# Os10g0498500 protein (Os10g0498500), Oryza sativa

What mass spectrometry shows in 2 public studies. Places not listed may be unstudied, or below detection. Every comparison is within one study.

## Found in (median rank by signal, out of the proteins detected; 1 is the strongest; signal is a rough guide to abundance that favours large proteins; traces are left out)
seed: #1300 of 6000 (1 study)
leaf: #3100 of 7800 (1 study)
shoot (Oryza sativa with Rhizoctonia solani): #2500 of 4300 (1 study)
shoot: #2600 of 4300 (1 study)

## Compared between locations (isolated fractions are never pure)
Oryza sativa; seed vs leaf: 3.1-fold higher (n=3)